Title: PNPO (pyridoxamine 5-phosphate oxidase), Equus caballus

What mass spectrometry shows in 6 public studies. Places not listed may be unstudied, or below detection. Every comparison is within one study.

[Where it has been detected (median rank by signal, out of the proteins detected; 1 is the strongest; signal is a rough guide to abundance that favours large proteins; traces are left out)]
- left atrium — no. 1300 of 3100 (3 studies, 1300 to 2300)
- endometrium — no. 1300 of 2000 (1 study)
- right atrium — no. 1900 of 3900 (2 studies, 1200 to 2500)
- left ventricle — no. 1800 of 3600 (2 studies, 1200 to 2400)
- right ventricle — no. 2100 of 4600 (1 study)
- articular cartilage — no. 2100 of 3000 (1 study)
- common digital extensor tendon — no. 2700 of 3800 (1 study)
- superficial digital flexor tendon — no. 3100 of 4600 (1 study)